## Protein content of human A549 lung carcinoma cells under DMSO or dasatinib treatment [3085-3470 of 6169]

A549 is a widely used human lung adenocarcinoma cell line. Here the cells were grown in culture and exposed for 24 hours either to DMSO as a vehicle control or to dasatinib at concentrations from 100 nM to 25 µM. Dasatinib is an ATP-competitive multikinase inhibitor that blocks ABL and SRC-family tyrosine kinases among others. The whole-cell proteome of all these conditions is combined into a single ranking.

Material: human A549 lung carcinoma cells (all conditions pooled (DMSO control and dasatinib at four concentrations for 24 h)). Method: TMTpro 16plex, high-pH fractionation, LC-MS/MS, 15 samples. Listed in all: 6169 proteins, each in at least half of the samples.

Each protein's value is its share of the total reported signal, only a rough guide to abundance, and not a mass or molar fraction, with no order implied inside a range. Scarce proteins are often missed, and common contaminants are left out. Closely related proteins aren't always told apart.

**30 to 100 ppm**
  AAR2
  ABCG2
  ABT1
  ADPGK
  AFDN
  AKT2
  ANKEF1
  ANKRD17
  APOO
  ARHGEF10
  ATP2C1
  BRAP
  BTAF1
  BTF3L4
  CAMSAP2
  CASC3
  CDC16
  CDK5RAP3
  CHCHD2/CHCHD2P9
  CKS2
  CLASP2
  COG8
  COMMD3
  COQ6
  CTDP1
  CTSC
  CYBA
  CYBC1
  DDX52
  DHODH
  DLG5
  EBP
  ECE1
  ECI2
  EED
  EHBP1
  ELMO2
  EMC10
  EMC3
  EPB41L5
  EXOSC8
  EZH2
  FANCI
  FBXO11
  FDX1
  GAK
  GAN
  GET4
  GFM2
  GNAI2
  GRAMD1A
  GRN
  GTF3C5
  HAUS6
  HS1BP3
  IGF2
  IL6ST
  IMUP
  KIDINS220
  KIF13B
  KLHDC4
  KNOP1
  LDLR
  LSM2
  LYN
  MCAT
  MECR
  MET
  MICOS13
  MINPP1
  MND1
  MRPL28
  MRPL53
  MTERF3
  MYO19
  MYO9B
  NADK2
  NCBP2
  NECTIN2
  NF2
  NOA1
  NT5C3B
  ODF2
  ORC1
  PACSIN3
  PAPOLA
  PARD6B
  PFDN4
  PHAX
  PHF14
  PIK3R4
  PKN1
  PLBD2
  PML
  POLD3
  POLRMT
  PRC1
  PTPRF
  QRICH1
  RABGGTA
  RAD23A
  RALGAPA1
  RCC1L
  RCOR1
  RFC3
  RNGTT
  RPP30
  RPS4Y1
  SCD
  SENP3
  SETD3
  SGPP1
  SLC35A4
  SMARCB1
  SMNDC1
  SMYD5
  SNF8
  SNX9
  SSU72
  STRN3
  SUPT4H1
  TACC3
  TAP1
  TBC1D13
  TBC1D9B
  TCF25
  THOC1
  TIMM9
  TMEM126A
  TRMT5
  TSC2
  UBE2H
  UFM1
  USP36
  VIRMA
  VPS51
  VTA1
  VTI1A
  WDR62
  WDR75
  XIAP
  YBX3
  ZC2HC1A
  ZNF280C
  ZNF609

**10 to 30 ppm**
  AAMDC
  ABHD11
  ABHD12
  ABLIM1
  ACAP2
  ACSF2
  AGTRAP
  AK4
  ALAS1
  ALDH3B1
  ANKZF1
  AP1G2
  ARHGAP12
  ARHGEF11
  ARHGEF18
  ARID4B
  ARSL
  ATAD2
  ATP6V1F
  B2M
  BABAM2
  BBC3
  BCL7B/BCL7A
  BTN2A1
  C2CD5
  C8orf82
  CBX1
  CC2D1A
  CCDC160
  CCDC51
  CCDC59
  CCDC93
  CCNYL1/CCNY
  CD276
  CD81
  CDC42BPA
  CDC42EP4
  CDK6
  CETN2/CETN1
  CFAP20
  CFAP298
  CHD2
  CLTCL1
  CMTR1
  COG1
  COG4
  COG6
  COL18A1
  COMMD6
  COPS7A
  COQ3
  CPNE8/CPNE5
  CTBP1
  DCAKD
  DDX10
  DDX51
  DHRS3
  DLGAP5
  DMAC2
  DMAP1
  DNAJC12
  DNAJC5
  EPN2
  ERCC4
  EXOC1
  EXOSC9
  FAM107B
  FAS
  FBXO17
  FERMT1
  FIS1
  FMNL2
  FNBP1
  FNDC3A
  FNDC3B
  FRMD8
  FUNDC2
  GEMIN7
  GHDC
  GNA11
  GNPAT
  GPAT4
  GPATCH8
  GPT2
  GPX1
  HDHD5
  HECTD3
  HIF1AN
  HIP1R
  HS2ST1
  IGF2BP2
  IMP3
  INTS4
  INTS8
  IPO11
  IREB2
  ISCA1
  KCTD9
  KIAA1671
  LAMTOR1
  LANCL1
  LANCL2
  LGALS3BP
  LMAN2L
  LNPEP
  LRIF1
  LRSAM1
  LSM12
  LSS
  LZIC
  MARCKSL1
  MCCC1
  MED12
  MFN2
  MGST2
  MICALL1
  MIEN1
  MLKL
  MMUT
  MOCS3
  MOSPD2
  MRPL11
  MRPL2
  MRPL35
  MRPL52
  MSH3
  MSI2
  MYLK
  MYO10
  NAT14
  NCOR1
  NECAP1
  NECAP2
  NELFB
  NFYC
  NHP2
  NPC2
  NR2C2AP
  NRF1
  NT5C
  NT5DC3
  NUB1
  NUDT19
  NUDT2
  NUP37
  NUP43
  OSBPL3
  OSGEP
  OXA1L
  PAAF1
  PANK2
  PCCA
  PCMTD1
  PINX1
  PKP3
  PKP4
  PLIN2
  POP7
  PPM1F
  PPP1R11
  PPP1R14B
  PPP4C
  PPP6R1
  PRKRIP1
  PROCR
  PSMG2
  PTPN2
  PUM2
  PVR
  RAVER1
  RB1CC1
  RGPD3/RGPD4
  RMDN3
  RNF113A
  RNF17
  RPIA
  RPL7L1
  RPP25
  RPS6KA1
  RSF1
  RSRC2
  RTCA
  SAMD4B
  SDAD1
  SEC61A1
  SETX
  SFXN4
  SGF29
  SLC27A4
  SLC38A10
  SLC7A1
  SMARCD1
  SMG8
  SNAP23
  SNAPC4
  SNRPG/SNRPGP15
  SPAG5
  SPECC1L
  SPRYD7
  SRCAP
  SRRM1
  STAT6
  STAU2
  STK39
  STRA6
  STRIP1
  STRN4
  STX12
  SYNPO
  SZRD1
  TASOR
  TDP2
  TDRKH
  TERF2
  TERF2IP
  TLK1
  TOM1
  TRIM5
  TRUB1
  TTC5
  TTI2
  UBE2C
  UBE2T
  UBE4A
  UBR2
  UPF3B
  UQCRH/UQCRHL
  URI1
  USP22
  USP24
  USP34
  VMP1
  VPS16
  VPS72
  VWA8
  WASHC4
  WDR82
  XPNPEP3
  XYLB
  ZNF622
  ZNF787